== CLPX (ClpX-type ZB domain-containing protein) in Gallus gallus ==

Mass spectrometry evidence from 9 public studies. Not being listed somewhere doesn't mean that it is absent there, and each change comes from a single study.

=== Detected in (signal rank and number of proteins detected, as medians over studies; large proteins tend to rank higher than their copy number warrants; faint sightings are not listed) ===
liver	#320 of 5300 (1 study)
midbrain	#1000 of 5800 (1 study)
DT40 cells	#980 of 5100 (2 studies, 630 to 1300)
bursa of Fabricius (Gallus gallus with Reticuloendotheliosis virus)	#1400 of 5600 (1 study)
chondrogenic micromass culture	#2000 of 5900 (1 study)
embryonic fibroblasts	#1300 of 2300 (1 study)
brain	#2600 of 6300 (1 study)

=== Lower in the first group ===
day 15 vs day 1 of chondrogenic culture, in chondrogenic micromass cultures from chicken embryonic limb bud chondroprogenitor cells: 3.5-fold (n=3)
day 6 vs day 1 of chondrogenic culture, in chondrogenic micromass cultures from chicken embryonic limb bud chondroprogenitor cells: 2.2-fold (n=3)

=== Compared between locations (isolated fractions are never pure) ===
migrasomes (trypsin) vs cell body, in Gallus gallus embryo cells: 2.3-fold higher (n=2)